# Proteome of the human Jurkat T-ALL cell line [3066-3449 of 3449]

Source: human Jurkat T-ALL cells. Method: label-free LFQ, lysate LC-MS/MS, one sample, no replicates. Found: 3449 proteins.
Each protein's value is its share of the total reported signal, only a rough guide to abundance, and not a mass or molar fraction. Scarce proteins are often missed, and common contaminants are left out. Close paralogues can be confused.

| rank | gene | protein | amount (ppm) |
| --- | --- | --- | --- |
| 3066 | NVL | Nuclear valosin-containing protein-like | 8.4 |
| 3067 | SH3KBP1 | SH3 domain-containing kinase-binding protein 1 | 8.4 |
| 3068 | INTS7 | Integrator complex subunit 7 | 8.3 |
| 3069 | MRPS33 | Small ribosomal subunit protein mS33 | 8.3 |
| 3070 | TTC33 | Tetratricopeptide repeat protein 33 | 8.3 |
| 3071 | DYNC1LI2 | Cytoplasmic dynein 1 light intermediate chain 2 | 8.3 |
| 3072 | RNASEH1 | Ribonuclease H1 | 8.3 |
| 3073 | TBC1D10B | TBC1 domain family member 10B | 8.3 |
| 3074 | ELOA | Elongin-A | 8.2 |
| 3075 | TBC1D9B | TBC1 domain family member 9B | 8.2 |
| 3076 | GPALPP1 | GPALPP motifs-containing protein 1 | 8.2 |
| 3077 | USP19 | Ubiquitin carboxyl-terminal hydrolase 19 | 8.2 |
| 3078 | GSE1 | Genetic suppressor element 1 | 8.2 |
| 3079 | INTS2 | Integrator complex subunit 2 | 8.2 |
| 3080 | MTMR1 | Phosphatidylinositol-3-phosphate phosphatase MTMR1 | 8.2 |
| 3081 | BARGIN | Bargin | 8.1 |
| 3082 | NSL1 | Kinetochore-associated protein NSL1 homolog | 8.1 |
| 3083 | MIA2 | Melanoma inhibitory activity protein 2 | 8.1 |
| 3084 | NUDT11/NUDT10 | Diphosphoinositol polyphosphate phosphohydrolase 3-beta | 8.1 |
| 3085 | MED1 | Mediator of RNA polymerase II transcription subunit 1 | 8 |
| 3086 | SMAP1 | Stromal membrane-associated protein 1 | 8 |
| 3087 | BRAT1 | Integrator complex assembly factor BRAT1 | 8 |
| 3088 | YPEL5 | Protein yippee-like 5 | 8 |
| 3089 | METTL5 | rRNA N(6)-adenosine-methyltransferase METTL5 | 7.9 |
| 3090 | CDC16 | Cell division cycle protein 16 homolog | 7.9 |
| 3091 | SYAP1 | Synapse-associated protein 1 | 7.9 |
| 3092 | ENAH | Protein enabled homolog | 7.9 |
| 3093 | PARP10 | Protein mono-ADP-ribosyltransferase PARP10 | 7.9 |
| 3094 | MOCS3 | Adenylyltransferase and sulfurtransferase MOCS3 | 7.9 |
| 3095 | COX19 | Cytochrome c oxidase assembly protein COX19 | 7.9 |
| 3096 | LEMD3 | Inner nuclear membrane protein Man1 | 7.9 |
| 3097 | PEX11B | Peroxisomal membrane protein 11B | 7.8 |
| 3098 | CHEK2 | Serine/threonine-protein kinase Chk2 | 7.8 |
| 3099 | GIPC1/GIPC3 | PDZ domain-containing protein GIPC1 | 7.8 |
| 3100 | IMP4 | U3 small nucleolar ribonucleoprotein protein IMP4 | 7.8 |
| 3101 | TRMT1 | tRNA (guanine(26)-N(2))-dimethyltransferase | 7.8 |
| 3102 | REXO4 | RNA exonuclease 4 | 7.8 |
| 3103 | GSN | Gelsolin | 7.8 |
| 3104 | USP36 | Ubiquitin carboxyl-terminal hydrolase 36 | 7.8 |
| 3105 | BPHL | Serine hydrolase BPHL | 7.8 |
| 3106 | TFAP4 | Transcription factor AP-4 | 7.8 |
| 3107 | PINX1/SOX7 | PIN2/TERF1-interacting telomerase inhibitor 1 | 7.7 |
| 3108 | CWC22 | Pre-mRNA-splicing factor CWC22 homolog | 7.7 |
| 3109 | FTH1 | Ferritin heavy chain | 7.7 |
| 3110 | MED4 | Mediator of RNA polymerase II transcription subunit 4 | 7.6 |
| 3111 | KCTD5 | BTB/POZ domain-containing protein KCTD5 | 7.6 |
| 3112 | CCZ1/CCZ1B | Vacuolar fusion protein CCZ1 homolog | 7.6 |
| 3113 | HSF1/HSF2/HSF4 | Heat shock factor protein 1 | 7.6 |
| 3114 | NDE1/NDEL1 | Nuclear distribution protein nudE homolog 1 | 7.6 |
| 3115 | RPTOR | Regulatory-associated protein of mTOR | 7.6 |
| 3116 | KDM3A | Lysine-specific demethylase 3A | 7.6 |
| 3117 | STRIP1/STRIP2 | Striatin-interacting protein 1 | 7.6 |
| 3118 | NFXL1 | NF-X1-type zinc finger protein NFXL1 | 7.6 |
| 3119 | VPS45 | Vacuolar protein sorting-associated protein 45 | 7.5 |
| 3120 | TBK1 | Serine/threonine-protein kinase TBK1 | 7.5 |
| 3121 | PLEKHA2 | Pleckstrin homology domain-containing family A member 2 | 7.5 |
| 3122 | ATP6V0A2 | V-type proton ATPase 116 kDa subunit a 2 | 7.5 |
| 3123 | FNTB | Protein farnesyltransferase subunit beta | 7.5 |
| 3124 | DLGAP4 | Disks large-associated protein 4 | 7.5 |
| 3125 | SLBP | Histone RNA hairpin-binding protein | 7.4 |
| 3126 | TRIM27 | Zinc finger protein RFP | 7.4 |
| 3127 | MIPEP | Mitochondrial intermediate peptidase | 7.4 |
| 3128 | HAUS4 | HAUS augmin-like complex subunit 4 | 7.4 |
| 3129 | PDZD11 | PDZ domain-containing protein 11 | 7.4 |
| 3130 | ARID1B | AT-rich interactive domain-containing protein 1B | 7.4 |
| 3131 | AFG2B | ATPase family gene 2 protein homolog B | 7.4 |
| 3132 | VPS51 | Vacuolar protein sorting-associated protein 51 homolog | 7.4 |
| 3133 | ARFIP2 | Arfaptin-2 | 7.4 |
| 3134 | TAF6 | Transcription initiation factor TFIID subunit 6 | 7.4 |
| 3135 | PHF10 | PHD finger protein 10 | 7.4 |
| 3136 | MRPL28 | Large ribosomal subunit protein bL28m | 7.4 |
| 3137 | DHX37 | Probable ATP-dependent RNA helicase DHX37 | 7.3 |
| 3138 | WAS | Actin nucleation-promoting factor WAS | 7.3 |
| 3139 | DDA1 | DET1- and DDB1-associated protein 1 | 7.3 |
| 3140 | SAP30 | Histone deacetylase complex subunit SAP30 | 7.3 |
| 3141 | SMC6 | Structural maintenance of chromosomes protein 6 | 7.3 |
| 3142 | METTL26 | Methyltransferase-like 26 | 7.3 |
| 3143 | NME4 | Nucleoside diphosphate kinase, mitochondrial | 7.3 |
| 3144 | OSBPL3 | Oxysterol-binding protein-related protein 3 | 7.3 |
| 3145 | OXA1L | Mitochondrial inner membrane protein OXA1L | 7.2 |
| 3146 | MRPS14 | Small ribosomal subunit protein uS14m | 7.2 |
| 3147 | BLOC1S5 | Biogenesis of lysosome-related organelles complex 1 subunit 5 | 7.2 |
| 3148 | PTGR3 | Prostaglandin reductase 3 | 7.2 |
| 3149 | NSUN4 | 5-cytosine rRNA methyltransferase NSUN4 | 7.1 |
| 3150 | TDP1 | Tyrosyl-DNA phosphodiesterase 1 | 7.1 |
| 3151 | FNBP4 | Formin-binding protein 4 | 7.1 |
| 3152 | KLC4 | Kinesin light chain 4 | 7.1 |
| 3153 | PRKRIP1 | PRKR-interacting protein 1 | 7.1 |
| 3154 | ACTR10 | Actin-related protein 10 | 7.1 |
| 3155 | PIP4K2B | Phosphatidylinositol 5-phosphate 4-kinase type-2 beta | 7 |
| 3156 | ZC3H13 | Zinc finger CCCH domain-containing protein 13 | 7 |
| 3157 | DNAJC10 | DnaJ homolog subfamily C member 10 | 7 |
| 3158 | OIP5 | Protein Mis18-beta | 7 |
| 3159 | GPN3 | GPN-loop GTPase 3 | 7 |
| 3160 | PPFIA1 | Liprin-alpha-1 | 7 |
| 3161 | ARIH2 | E3 ubiquitin-protein ligase ARIH2 | 7 |
| 3162 | TRAM1 | Translocating chain-associated membrane protein 1 | 7 |
| 3163 | CD5 | T-cell surface glycoprotein CD5 | 7 |
| 3164 | DICER1 | Endoribonuclease Dicer | 7 |
| 3165 | GOSR1 | Golgi SNAP receptor complex member 1 | 7 |
| 3166 | MRPL35 | Large ribosomal subunit protein bL35m | 7 |
| 3167 | CCNB1 | G2/mitotic-specific cyclin-B1 | 7 |
| 3168 | GTF2A1 | Transcription initiation factor IIA subunit 1 | 6.9 |
| 3169 | DCTN6 | Dynactin subunit 6 | 6.9 |
| 3170 | MRPS18A | Large ribosomal subunit protein mL66 | 6.9 |
| 3171 | CD38 | ADP-ribosyl cyclase/cyclic ADP-ribose hydrolase 1 | 6.9 |
| 3172 | ACBD6 | Acyl-CoA-binding domain-containing protein 6 | 6.9 |
| 3173 | DDX55 | ATP-dependent RNA helicase DDX55 | 6.8 |
| 3174 | CBX4 | E3 SUMO-protein ligase CBX4 | 6.8 |
| 3175 | NTHL1 | Endonuclease III-like protein 1 | 6.8 |
| 3176 | GPAA1 | GPI-anchor transamidase component GPAA1 | 6.8 |
| 3177 | WASH3P/WASH2P/WASHC1/… | Putative WAS protein family homolog 3 | 6.7 |
| 3178 | GADD45GIP1 | Large ribosomal subunit protein mL64 | 6.7 |
| 3179 | C2CD5 | C2 domain-containing protein 5 | 6.7 |
| 3180 | PNISR | Arginine/serine-rich protein PNISR | 6.7 |
| 3181 | CCDC134 | Coiled-coil domain-containing protein 134 | 6.7 |
| 3182 | SLC43A3 | Equilibrative nucleobase transporter 1 | 6.7 |
| 3183 | REEP5 | Receptor expression-enhancing protein 5 | 6.6 |
| 3184 | ASPSCR1 | Tether containing UBX domain for GLUT4 | 6.6 |
| 3185 | MAP2K3 | Dual specificity mitogen-activated protein kinase kinase 3 | 6.6 |
| 3186 | SPAG9/MAPK8IP3 | C-Jun-amino-terminal kinase-interacting protein 4 | 6.6 |
| 3187 | ADD2 | Beta-adducin | 6.6 |
| 3188 | DCAF8 | DDB1- and CUL4-associated factor 8 | 6.6 |
| 3189 | TONSL | Tonsoku-like protein | 6.6 |
| 3190 | C11orf68 | UPF0696 protein C11orf68 | 6.6 |
| 3191 | ARL2BP | ADP-ribosylation factor-like protein 2-binding protein | 6.6 |
| 3192 | COMMD9 | COMM domain-containing protein 9 | 6.6 |
| 3193 | UBE2F | NEDD8-conjugating enzyme UBE2F | 6.5 |
| 3194 | CLIP1 | CAP-Gly domain-containing linker protein 1 | 6.5 |
| 3195 | NOP53 | Ribosome biogenesis protein NOP53 | 6.5 |
| 3196 | INTS5 | Integrator complex subunit 5 | 6.5 |
| 3197 | BCR | Breakpoint cluster region protein | 6.5 |
| 3198 | COQ9 | Ubiquinone biosynthesis protein COQ9, mitochondrial | 6.5 |
| 3199 | MARK2 | Serine/threonine-protein kinase MARK2 | 6.4 |
| 3200 | PCF11 | Pre-mRNA cleavage complex 2 protein Pcf11 | 6.4 |
| 3201 | RABEP2 | Rab GTPase-binding effector protein 2 | 6.4 |
| 3202 | INPP5B | Type II inositol 1,4,5-trisphosphate 5-phosphatase | 6.4 |
| 3203 | MYO9B | Unconventional myosin-IXb | 6.4 |
| 3204 | RFT1 | Man(5)GlcNAc(2)-PP-dolichol translocation protein RFT1 | 6.4 |
| 3205 | ZFYVE19 | Abscission/NoCut checkpoint regulator | 6.4 |
| 3206 | DENND10/DENND10P1 | DENN domain-containing protein 10 | 6.4 |
| 3207 | NIPBL | Nipped-B-like protein | 6.4 |
| 3208 | AKT1 | RAC-alpha serine/threonine-protein kinase | 6.3 |
| 3209 | KIAA2013 | Uncharacterized protein KIAA2013 | 6.3 |
| 3210 | PREPL | Prolyl endopeptidase-like | 6.3 |
| 3211 | TOR1AIP2 | Torsin-1A-interacting protein 2 | 6.3 |
| 3212 | GAA | Lysosomal alpha-glucosidase | 6.3 |
| 3213 | FLOT2 | Flotillin-2 | 6.3 |
| 3214 | PHF3 | PHD finger protein 3 | 6.2 |
| 3215 | KHDC4 | KH homology domain-containing protein 4 | 6.2 |
| 3216 | POLR1H | DNA-directed RNA polymerase I subunit RPA12 | 6.2 |
| 3217 | BCL2L1 | Bcl-2-like protein 1 | 6.2 |
| 3218 | ARHGAP19 | Rho GTPase-activating protein 19 | 6.1 |
| 3219 | CDK4 | Cyclin-dependent kinase 4 | 6.1 |
| 3220 | GTPBP10 | GTP-binding protein 10 | 6.1 |
| 3221 | FOCAD | Focadhesin | 6.1 |
| 3222 | KATNA1/KATNAL1 | Katanin p60 ATPase-containing subunit A1 | 6.1 |
| 3223 | TFCP2 | Alpha-globin transcription factor CP2 | 6.1 |
| 3224 | CRYL1 | Lambda-crystallin homolog | 6.1 |
| 3225 | MED14 | Mediator of RNA polymerase II transcription subunit 14 | 6 |
| 3226 | TLK2 | Serine/threonine-protein kinase tousled-like 2 | 6 |
| 3227 | TMA7 | Translation machinery-associated protein 7 | 6 |
| 3228 | F11R | Junctional adhesion molecule A | 6 |
| 3229 | VPS33B | Vacuolar protein sorting-associated protein 33B | 6 |
| 3230 | RING1 | E3 ubiquitin-protein ligase RING1 | 6 |
| 3231 | CDYL/CDY1/CDY2A | Chromodomain Y-like protein | 6 |
| 3232 | SYNRG | Synergin gamma | 6 |
| 3233 | DSN1 | Kinetochore-associated protein DSN1 homolog | 6 |
| 3234 | CEP170/CEP170P1 | Centrosomal protein of 170 kDa | 6 |
| 3235 | TRIM56 | E3 ubiquitin-protein ligase TRIM56 | 5.9 |
| 3236 | RPUSD2 | Pseudouridylate synthase RPUSD2 | 5.9 |
| 3237 | SETD1A/SETD1B | Histone-lysine N-methyltransferase SETD1A | 5.9 |
| 3238 | SELENOI | Ethanolaminephosphotransferase 1 | 5.9 |
| 3239 | NOM1 | Nucleolar MIF4G domain-containing protein 1 | 5.9 |
| 3240 | FAM120B | Constitutive coactivator of peroxisome proliferator-activated receptor gamma | 5.9 |
| 3241 | DGKZ/DGKI | Diacylglycerol kinase zeta | 5.9 |
| 3242 | RBM5 | RNA-binding protein 5 | 5.9 |
| 3243 | GOLGA2 | Golgin subfamily A member 2 | 5.9 |
| 3244 | INPP4A | Inositol polyphosphate-4-phosphatase type I A | 5.9 |
| 3245 | NSD3 | Histone-lysine N-methyltransferase NSD3 | 5.9 |
| 3246 | PRPF18 | Pre-mRNA-splicing factor 18 | 5.9 |
| 3247 | METTL2B | tRNA N(3)-cytidine methyltransferase METTL2B | 5.9 |
| 3248 | DNAJB14 | DnaJ homolog subfamily B member 14 | 5.8 |
| 3249 | MFGE8 | Lactadherin | 5.8 |
| 3250 | VRK3 | Serine/threonine-protein kinase VRK3 | 5.8 |
| 3251 | TRIM32 | E3 ubiquitin-protein ligase TRIM32 | 5.8 |
| 3252 | MSTO1 | Protein misato homolog 1 | 5.8 |
| 3253 | CDKN1B | Cyclin-dependent kinase inhibitor 1B | 5.7 |
| 3254 | TAL1 | T-cell acute lymphocytic leukemia protein 1 | 5.7 |
| 3255 | NDUFC2/NDUFC2-KCTD14 | NADH dehydrogenase [ubiquinone] 1 subunit C2 | 5.7 |
| 3256 | ARHGAP35 | Rho GTPase-activating protein 35 | 5.7 |
| 3257 | TIPIN | TIMELESS-interacting protein | 5.7 |
| 3258 | MRPL55 | Large ribosomal subunit protein mL55 | 5.7 |
| 3259 | PI4K2A | Phosphatidylinositol 4-kinase type 2-alpha | 5.6 |
| 3260 | SRFBP1 | Serum response factor-binding protein 1 | 5.6 |
| 3261 | MMS22L | Protein MMS22-like | 5.6 |
| 3262 | RCOR3 | REST corepressor 3 | 5.6 |
| 3263 | XPO6 | Exportin-6 | 5.6 |
| 3264 | TRIP4 | Activating signal cointegrator 1 | 5.6 |
| 3265 | TTF1 | Transcription termination factor 1 | 5.6 |
| 3266 | DSCC1 | Sister chromatid cohesion protein DCC1 | 5.6 |
| 3267 | LIN54 | Protein lin-54 homolog | 5.5 |
| 3268 | NSMCE4A/EID3 | Non-structural maintenance of chromosomes element 4 homolog A | 5.5 |
| 3269 | EGLN1/EGLN3 | Egl nine homolog 1 | 5.5 |
| 3270 | DFFB | DNA fragmentation factor subunit beta | 5.5 |
| 3271 | UBR2 | E3 ubiquitin-protein ligase UBR2 | 5.5 |
| 3272 | RFX5 | DNA-binding protein RFX5 | 5.4 |
| 3273 | ZMYND8 | MYND-type zinc finger-containing chromatin reader ZMYND8 | 5.4 |
| 3274 | IAH1 | Isoamyl acetate-hydrolyzing esterase 1 homolog | 5.4 |
| 3275 | RAI1 | Retinoic acid-induced protein 1 | 5.4 |
| 3276 | MTR | Methionine synthase | 5.4 |
| 3277 | SQLE | Squalene monooxygenase | 5.4 |
| 3278 | TUT1 | Speckle targeted PIP5K1A-regulated poly(A) polymerase | 5.4 |
| 3279 | MICOS13 | MICOS complex subunit MIC13 | 5.3 |
| 3280 | USP4 | Ubiquitin carboxyl-terminal hydrolase 4 | 5.3 |
| 3281 | BROX | BRO1 domain-containing protein BROX | 5.3 |
| 3282 | NDUFS4 | NADH dehydrogenase [ubiquinone] iron-sulfur protein 4, mitochondrial | 5.3 |
| 3283 | QSOX2 | Sulfhydryl oxidase 2 | 5.3 |
| 3284 | CCDC137 | Coiled-coil domain-containing protein 137 | 5.3 |
| 3285 | CXCR4 | C-X-C chemokine receptor type 4 | 5.3 |
| 3286 | COG3 | Conserved oligomeric Golgi complex subunit 3 | 5.2 |
| 3287 | ELOVL1 | Very long chain fatty acid elongase 1 | 5.2 |
| 3288 | ERCC2 | General transcription and DNA repair factor IIH helicase subunit XPD | 5.2 |
| 3289 | BCKDK | Branched-chain alpha-ketoacid dehydrogenase kinase | 5.1 |
| 3290 | ROCK1 | Rho-associated protein kinase 1 | 5.1 |
| 3291 | DPP7 | Dipeptidyl peptidase 2 | 5.1 |
| 3292 | DCAKD | Dephospho-CoA kinase domain-containing protein | 5 |
| 3293 | STX18 | Syntaxin-18 | 5 |
| 3294 | DHRS7B | Dehydrogenase/reductase SDR family member 7B | 5 |
| 3295 | PARD3 | Partitioning defective 3 homolog | 5 |
| 3296 | SURF1 | Surfeit locus protein 1 | 5 |
| 3297 | SIKE1 | Suppressor of IKBKE 1 | 4.9 |
| 3298 | TAF8 | Transcription initiation factor TFIID subunit 8 | 4.9 |
| 3299 | UBL7 | Ubiquitin-like protein 7 | 4.9 |
| 3300 | STX5 | Syntaxin-5 | 4.9 |
| 3301 | TTF2 | Transcription termination factor 2 | 4.9 |
| 3302 | RFXAP | Regulatory factor X-associated protein | 4.9 |
| 3303 | NAXD | ATP-dependent (S)-NAD(P)H-hydrate dehydratase | 4.8 |
| 3304 | ETNK1 | Ethanolamine kinase 1 | 4.8 |
| 3305 | CEP41 | Centrosomal protein of 41 kDa | 4.8 |
| 3306 | ITK | Tyrosine-protein kinase ITK/TSK | 4.7 |
| 3307 | EIF2D | Eukaryotic translation initiation factor 2D | 4.7 |
| 3308 | KIF3A | Kinesin-like protein KIF3A | 4.7 |
| 3309 | TTI2 | TELO2-interacting protein 2 | 4.7 |
| 3310 | RPL26L1 | Ribosomal protein uL24-like | 4.6 |
| 3311 | MGA | MAX gene-associated protein | 4.6 |
| 3312 | SETMAR | Histone-lysine N-methyltransferase SETMAR | 4.6 |
| 3313 | C19orf53 | Leydig cell tumor 10 kDa protein homolog | 4.6 |
| 3314 | SEPTIN5 | Septin-5 | 4.6 |
| 3315 | WASHC4 | WASH complex subunit 4 | 4.6 |
| 3316 | PACS1 | Phosphofurin acidic cluster sorting protein 1 | 4.5 |
| 3317 | EPM2AIP1 | EPM2A-interacting protein 1 | 4.5 |
| 3318 | PEX3 | Peroxisomal biogenesis factor 3 | 4.5 |
| 3319 | ZNF24 | Zinc finger protein 24 | 4.5 |
| 3320 | RALGAPB | Ral GTPase-activating protein subunit beta | 4.5 |
| 3321 | DCAF11 | DDB1- and CUL4-associated factor 11 | 4.5 |
| 3322 | KYAT1 | Kynurenine--oxoglutarate transaminase 1 | 4.5 |
| 3323 | CXXC1 | CXXC-type zinc finger protein 1 | 4.5 |
| 3324 | INPP5K | Inositol polyphosphate 5-phosphatase K | 4.4 |
| 3325 | ATF7 | Cyclic AMP-dependent transcription factor ATF-7 | 4.4 |
| 3326 | MRPL30 | Large ribosomal subunit protein uL30m | 4.4 |
| 3327 | WDR45B | WD repeat domain phosphoinositide-interacting protein 3 | 4.4 |
| 3328 | OVCA2 | Esterase OVCA2 | 4.4 |
| 3329 | CCDC88C | Protein Daple | 4.3 |
| 3330 | PRUNE1 | Exopolyphosphatase PRUNE1 | 4.3 |
| 3331 | UCKL1 | Uridine-cytidine kinase-like 1 | 4.3 |
| 3332 | MMAA | Methylmalonic aciduria type A protein, mitochondrial | 4.3 |
| 3333 | VMA12 | Vacuolar ATPase assembly protein VMA12 | 4.3 |
| 3334 | GRPEL2 | GrpE protein homolog 2, mitochondrial | 4.2 |
| 3335 | SLX9 | Ribosome biogenesis protein SLX9 homolog | 4.2 |
| 3336 | SP3 | Transcription factor Sp3 | 4.2 |
| 3337 | BORCS6 | BLOC-1-related complex subunit 6 | 4.2 |
| 3338 | STK10 | Serine/threonine-protein kinase 10 | 4.2 |
| 3339 | TMED1 | Transmembrane emp24 domain-containing protein 1 | 4.2 |
| 3340 | PANK2 | Pantothenate kinase 2, mitochondrial | 4.1 |
| 3341 | GTF2H2C/GTF2H2 | General transcription factor IIH subunit 2-like protein | 4.1 |
| 3342 | HAUS3 | HAUS augmin-like complex subunit 3 | 4.1 |
| 3343 | SV2A | Synaptic vesicle glycoprotein 2A | 4.1 |
| 3344 | SGPP1 | Sphingosine-1-phosphate phosphatase 1 | 4.1 |
| 3345 | TCEAL4 | Transcription elongation factor A protein-like 4 | 4 |
| 3346 | FNBP1L | Formin-binding protein 1-like | 4 |
| 3347 | SP100/SP140L | Nuclear autoantigen Sp-100 | 4 |
| 3348 | SYNE2 | Nesprin-2 | 4 |
| 3349 | ZFC3H1 | Zinc finger C3H1 domain-containing protein | 3.9 |
| 3350 | CWC25 | Pre-mRNA-splicing factor CWC25 homolog | 3.9 |
| 3351 | ANXA3 | Annexin A3 | 3.9 |
| 3352 | PEX16 | Peroxisomal membrane protein PEX16 | 3.9 |
| 3353 | TBC1D10A | TBC1 domain family member 10A | 3.9 |
| 3354 | ZNHIT3 | Zinc finger HIT domain-containing protein 3 | 3.8 |
| 3355 | DSG2 | Desmoglein-2 | 3.8 |
| 3356 | SPINT1 | Kunitz-type protease inhibitor 1 | 3.8 |
| 3357 | BCAP29 | B-cell receptor-associated protein 29 | 3.7 |
| 3358 | CEP131 | Centrosomal protein of 131 kDa | 3.6 |
| 3359 | KANSL3 | KAT8 regulatory NSL complex subunit 3 | 3.6 |
| 3360 | RFLNB | Refilin-B | 3.6 |
| 3361 | TUBGCP6 | Gamma-tubulin complex component 6 | 3.6 |
| 3362 | PGM3 | Phosphoacetylglucosamine mutase | 3.5 |
| 3363 | GCC2 | GRIP and coiled-coil domain-containing protein 2 | 3.5 |
| 3364 | TATDN3 | Deoxyribonuclease TATDN3 | 3.5 |
| 3365 | ATP6AP2 | Renin receptor | 3.5 |
| 3366 | VIPAS39 | Spermatogenesis-defective protein 39 homolog | 3.4 |
| 3367 | CAAP1 | Caspase activity and apoptosis inhibitor 1 | 3.4 |
| 3368 | GTF2H1 | General transcription factor IIH subunit 1 | 3.4 |
| 3369 | CCDC59 | Thyroid transcription factor 1-associated protein 26 | 3.3 |
| 3370 | LUZP1 | Leucine zipper protein 1 | 3.2 |
| 3371 | GPAT4 | Glycerol-3-phosphate acyltransferase 4 | 3.2 |
| 3372 | COG5 | Conserved oligomeric Golgi complex subunit 5 | 3.2 |
| 3373 | ANKRD10 | Ankyrin repeat domain-containing protein 10 | 3.1 |
| 3374 | GMIP | GEM-interacting protein | 3.1 |
| 3375 | VPS26C | Vacuolar protein sorting-associated protein 26C | 3.1 |
| 3376 | SUN1 | SUN domain-containing protein 1 | 3.1 |
| 3377 | PXK/GPATCH3 | PX domain-containing protein kinase-like protein | 3.1 |
| 3378 | OCC1 | Overexpressed in colon carcinoma 1 protein | 3.1 |
| 3379 | RCHY1 | RING finger and CHY zinc finger domain-containing protein 1 | 3.1 |
| 3380 | TDRKH | Tudor and KH domain-containing protein | 2.9 |
| 3381 | TCP11L1 | T-complex protein 11-like protein 1 | 2.9 |
| 3382 | UTP3 | Something about silencing protein 10 | 2.9 |
| 3383 | SPATS2 | Spermatogenesis-associated serine-rich protein 2 | 2.9 |
| 3384 | TOM1 | Target of Myb1 membrane trafficking protein | 2.9 |
| 3385 | MEAK7 | MTOR-associated protein MEAK7 | 2.9 |
| 3386 | CCP110 | Centriolar coiled-coil protein of 110 kDa | 2.8 |
| 3387 | OTUD4 | OTU domain-containing protein 4 | 2.8 |
| 3388 | TUT4 | Terminal uridylyltransferase 4 | 2.8 |
| 3389 | NCOR2 | Nuclear receptor corepressor 2 | 2.8 |
| 3390 | RABL2B/RABL2A | Rab-like protein 2B | 2.8 |
| 3391 | SMYD2 | N-lysine methyltransferase SMYD2 | 2.8 |
| 3392 | ATF1 | Cyclic AMP-dependent transcription factor ATF-1 | 2.7 |
| 3393 | WDR41 | WD repeat-containing protein 41 | 2.7 |
| 3394 | SCAI | Protein SCAI | 2.6 |
| 3395 | TTC19 | Tetratricopeptide repeat protein 19, mitochondrial | 2.6 |
| 3396 | ARMCX3 | Armadillo repeat-containing X-linked protein 3 | 2.6 |
| 3397 | TWF1 | Twinfilin-1 | 2.6 |
| 3398 | MSL1 | Male-specific lethal 1 homolog | 2.5 |
| 3399 | ERGIC3 | Endoplasmic reticulum-Golgi intermediate compartment protein 3 | 2.4 |
| 3400 | MRTFB | Myocardin-related transcription factor B | 2.4 |
| 3401 | MON2 | Protein MON2 homolog | 2.3 |
| 3402 | CEBPE | CCAAT/enhancer-binding protein epsilon | 2.3 |
| 3403 | CGN | Cingulin | 2.1 |
| 3404 | C3orf38 | Uncharacterized protein C3orf38 | 2.1 |
| 3405 | CTH | Cystathionine gamma-lyase | 2.1 |
| 3406 | ICAM1 | Intercellular adhesion molecule 1 | 2.1 |
| 3407 | POP7 | Ribonuclease P protein subunit p20 | 2.1 |
| 3408 | TMEM70 | Transmembrane protein 70, mitochondrial | 2.1 |
| 3409 | C18orf32 | UPF0729 protein C18orf32 | 2 |
| 3410 | BAG3 | BAG family molecular chaperone regulator 3 | 2 |
| 3411 | KIF1B | Kinesin-like protein KIF1B | 2 |
| 3412 | LRRC41 | Leucine-rich repeat-containing protein 41 | 1.9 |
| 3413 | PUS7L | Pseudouridylate synthase PUS7L | 1.9 |
| 3414 | RAB11FIP5 | Rab11 family-interacting protein 5 | 1.9 |
| 3415 | ZNF787 | Zinc finger protein 787 | 1.8 |
| 3416 | MAP4K2 | Mitogen-activated protein kinase kinase kinase kinase 2 | 1.8 |
| 3417 | NAB2 | NGFI-A-binding protein 2 | 1.8 |
| 3418 | ARHGAP5 | Rho GTPase-activating protein 5 | 1.8 |
| 3419 | CSNK1G2/CSNK1G3 | Casein kinase I isoform gamma-2 | 1.8 |
| 3420 | AFDN | Afadin | 1.8 |
| 3421 | MAPK8/MAPK9/MAPK10 | Mitogen-activated protein kinase 8 | 1.7 |
| 3422 | RAVER2 | Ribonucleoprotein PTB-binding 2 | 1.7 |
| 3423 | PRAMEF27/PRAMEF20/PRAMEF6/… | PRAME family member 27 | 1.6 |
| 3424 | POLR3F | DNA-directed RNA polymerase III subunit RPC6 | 1.6 |
| 3425 | ADO | 2-aminoethanethiol dioxygenase | 1.6 |
| 3426 | RP9 | Retinitis pigmentosa 9 protein | 1.6 |
| 3427 | ABCB8 | Mitochondrial potassium channel ATP-binding subunit | 1.5 |
| 3428 | NDUFAF5 | Arginine-hydroxylase NDUFAF5, mitochondrial | 1.5 |
| 3429 | CASC3 | Protein CASC3 | 1.5 |
| 3430 | GSDME | Gasdermin-E | 1.4 |
| 3431 | RALBP1 | RalA-binding protein 1 | 1.4 |
| 3432 | RERE | Arginine-glutamic acid dipeptide repeats protein | 1.4 |
| 3433 | CERS6 | Ceramide synthase 6 | 1.3 |
| 3434 | XPA | DNA repair protein complementing XP-A cells | 1.3 |
| 3435 | DAB2 | Disabled homolog 2 | 1.2 |
| 3436 | PIK3CA | Phosphatidylinositol 4,5-bisphosphate 3-kinase catalytic subunit alpha isoform | 1.2 |
| 3437 | MACO1 | Macoilin | 1.1 |
| 3438 | ZNF146 | Zinc finger protein OZF | 1.1 |
| 3439 | GPATCH2 | G patch domain-containing protein 2 | 1 |
| 3440 | MTCL2 | Microtubule cross-linking factor 2 | 0.96 |
| 3441 | SRF | Serum response factor | 0.95 |
| 3442 | CNNM3 | Metal transporter CNNM3 | 0.76 |
| 3443 | ABTB3 | Ankyrin repeat- and BTB/POZ domain-containing protein 3 | 0.76 |
| 3444 | HACL1 | 2-hydroxyacyl-CoA lyase 1 | 0.72 |
| 3445 | FBXO38 | F-box only protein 38 | 0.41 |
| 3446 | MED22 | Mediator of RNA polymerase II transcription subunit 22 | 0.4 |
| 3447 | PPP1R12C | Protein phosphatase 1 regulatory subunit 12C | 0.37 |
| 3448 | KCNA3 | Potassium voltage-gated channel subfamily A member 3 | 0.36 |
| 3449 | SAP30L | Histone deacetylase complex subunit SAP30L | 0.33 |